PF3D7_0708900 (Protein SCO1, putative) in Plasmodium falciparum

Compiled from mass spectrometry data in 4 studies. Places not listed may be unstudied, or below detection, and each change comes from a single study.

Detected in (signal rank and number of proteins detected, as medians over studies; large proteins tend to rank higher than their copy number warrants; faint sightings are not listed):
• gametocytes; #700 of 4300 (1 study)
• stage V gametocytes; #1300 of 2300 (1 study)
• asexual blood stage (Plasmodium falciparum with Homo sapiens); #2700 of 5900 (1 study)
• cultured cells; #2400 of 3800 (2 studies)